TG 13:0_16:1_18:2

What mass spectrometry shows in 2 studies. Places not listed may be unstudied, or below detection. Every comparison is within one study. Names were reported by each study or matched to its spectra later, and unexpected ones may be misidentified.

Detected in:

- head (Drosophila melanogaster) — 1 study
- liver (Mus musculus) — 1 study
- liver tumor (Mus musculus) — 1 study